**Arabidopsis thaliana GPX2 (Probable glutathione peroxidase 2)**

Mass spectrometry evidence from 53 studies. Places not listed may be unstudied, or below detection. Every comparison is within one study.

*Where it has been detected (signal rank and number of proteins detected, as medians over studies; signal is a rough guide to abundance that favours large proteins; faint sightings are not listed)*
* seed	no. 800 of 7800 (1 study)
* leaf trichomes	no. 330 of 940 (1 study)
* seedling (Arabidopsis thaliana with Actinacidiphila bryophytorum)	no. 550 of 2400 (1 study)
* root	no. 860 of 5700 (6 studies, 230 to 2100)
* seedling	no. 730 of 3800 (19 studies, middle half 560 to 1400)
* leaf epidermis (Arabidopsis thaliana with Fusarium graminearum)	no. 720 of 3600 (1 study)
* rosette	no. 860 of 4600 (2 studies, 750 to 970)
* seedling (Arabidopsis thaliana with Actinacidiphila cocklensis)	no. 620 of 2400 (1 study)
* shoot	no. 950 of 5200 (4 studies, 380 to 1700)
* leaf	no. 840 of 2800 (11 studies, middle half 630 to 1000)
* leaf epidermis	no. 1100 of 3700 (1 study)
* whole plant	no. 1300 of 4600 (5 studies, 400 to 1300)

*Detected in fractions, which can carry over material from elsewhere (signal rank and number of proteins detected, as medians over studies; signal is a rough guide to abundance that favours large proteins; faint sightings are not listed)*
* hypocotyl, cytosol	no. 610 of 2900 (1 study)
* chloroplasts	no. 830 of 3700 (1 study)
* root, plasma membrane	no. 1200 of 4800 (1 study)
* seed, monosomes	no. 1700 of 5900 (1 study)

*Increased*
* cold (5 °C, 7 days) at low light vs 20 °C at standard light, both with dexamethasone — leaves of hydroponically grown Arabidopsis thaliana Col-0 wild-type plants — 2.5-fold
* 8 h high light vs normal light — leaves of 5-week-old Arabidopsis thaliana Col-0 plants — 1.7-fold (n=4)
* 72 h vs 48 h after imbibition — seeds of Arabidopsis thaliana Col-0 — 3.5-fold (n=3)
* var1-1 mutant vs wild type, under cold stress at 12 °C — whole Arabidopsis thaliana plants — 1.7-fold (n=3)

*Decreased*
* YFP-AFP2 overexpression vs Col-0 wild type — dry seeds of Arabidopsis thaliana — 2.6-fold (n=3)
* imbibed (48 h) vs after-ripened seeds, monosomal fraction — seeds of Arabidopsis thaliana accession Cvi-0 — 2.2-fold (n=3)
* nitrogen starvation vs control with nitrogen — Arabidopsis thaliana Col-0 plants — 1.9-fold (n=4)
* nitrogen starvation vs control with nitrogen, in atg5 knockout — Arabidopsis thaliana plants — 1.9-fold (n=4)
* nitrogen starvation vs control with nitrogen, in atg8 nine-gene mutant — Arabidopsis thaliana plants — 1.9-fold (n=4)

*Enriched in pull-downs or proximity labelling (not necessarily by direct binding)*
* BIN2-YFP-TurboID vs YFP-YFP-TurboID proximity labeling — transgenic Arabidopsis thaliana seedlings expressing TurboID fusions, grown 16 days on 14N or 15N medium — 3.1-fold (n=2)